== Hydrophobic compounds in freeze-dried raw Gala apple (Malus domestica) ==

Gala apples from grocery stores were washed and cored, and the flesh with peel was chopped, freeze-dried and ground. The powder was extracted and analysed by reverse-phase liquid chromatography–mass spectrometry in positive mode, targeting hydrophobic compounds.

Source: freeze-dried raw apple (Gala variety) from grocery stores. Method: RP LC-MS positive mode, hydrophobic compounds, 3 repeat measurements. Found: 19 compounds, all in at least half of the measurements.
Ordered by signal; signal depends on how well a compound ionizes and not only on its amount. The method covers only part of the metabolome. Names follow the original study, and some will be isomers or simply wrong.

* alpha-Tocopherol
* Oleanolic acid
* Phytosphingosine
* beta-Sitosterol
* MGDG 18:2_18:2 (tentative)
* Dehydrophytosphingosine (tentative)
* PA 18:2_18:2 (tentative)
* DGDG 18:2_18:2 (tentative)
* DGDG 16:0/18:2 (tentative)
* MGDG 18:2/18:3 (tentative)
* PG 16:0_18:2
* PA 16:0_18:2 (tentative)
* DGDG 18:2/18:3 (tentative)
* PA 16:0_18:3 (tentative)
* PA 18:1_18:2 (tentative)
* PG 16:0_18:1
* Sphinganine
* Campesterol
* Heme

Oleanolic acid, a pentacyclic triterpenoid typical of the waxy cuticle of apple skin, ranks second behind alpha-tocopherol, reflecting that the peel was kept. Phytosphingosine and related sphingoid bases, beta-sitosterol and chloroplast galactolipids make up much of the rest. The three replicates are technical repeats of the same ground material, so they do not capture variation between fruits.